**Arabidopsis thaliana At1g30440 (BTB/POZ domain-containing protein At1g30440) [Q9S9Q9]**

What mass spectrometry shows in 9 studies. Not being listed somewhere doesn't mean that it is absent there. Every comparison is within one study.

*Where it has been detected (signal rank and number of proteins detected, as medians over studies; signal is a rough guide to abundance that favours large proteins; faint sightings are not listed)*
shoot; rank 2300 of 5000 (2 studies, 820 to 3900)
root; rank 3100 of 7600 (3 studies, 2000 to 4200)
seed; rank 4200 of 7800 (1 study)

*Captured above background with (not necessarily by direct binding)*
anti-GFP pull-downs from leaves of adult Arabidopsis thaliana plants inoculated with Pseudomonas syringae pv. tomato DC3000 (HopZ1a); YFP-RH3 pull-down vs untransformed control, Pst DC3000 (HopZ1a) inoculated: quantified only in RH3 HopZ1a (n=3)
click-enriched newly synthesized proteins from Arabidopsis thaliana seedlings; AHA-labelled click enrichment vs no-AHA control: 2.7x (n=4)
streptavidin pull-downs from biotin-treated rhm1-1 mutant seedlings expressing TurboID-YFP-LTI6b vs streptavidin pull-downs from biotin-treated rhm1-1 mutant seedlings without TurboID construct; TurboID-YFP-LTI6b pull-down vs untagged rhm1-1 background: quantified only in LTI6b in rhm1-1 (n=3)
streptavidin pull-downs from 7-day-old Arabidopsis thaliana seedlings expressing TurboID-Venus-ROP6 vs streptavidin pull-downs from 7-day-old Arabidopsis thaliana seedlings expressing TurboID-YFP; TurboID-ROP6 pull-down vs TurboID-YFP alone, both mock-treated: 3.8x (n=3)
streptavidin pull-downs from 7-day-old Arabidopsis thaliana seedlings expressing TurboID-Venus-ROP6 vs streptavidin pull-downs from 7-day-old Arabidopsis thaliana seedlings expressing TurboID-YFP; TurboID-ROP6 pull-down vs TurboID-YFP alone, both IAA-treated: 4.9x (n=3)